# Cdk5rap3 – CDK5 regulatory subunit-associated protein 3, Mesocricetus auratus

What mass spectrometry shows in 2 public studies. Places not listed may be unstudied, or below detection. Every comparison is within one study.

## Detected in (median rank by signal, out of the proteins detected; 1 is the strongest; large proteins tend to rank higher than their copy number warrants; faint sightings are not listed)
• BHK-21 cells — no. 850 of 7000 (1 study)
• inferior colliculus — no. 2400 of 5000 (1 study)

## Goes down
• 4 °C cold exposure vs 37 °C, in hamster BHK-21 fibroblast cells: 1.5x (n=4)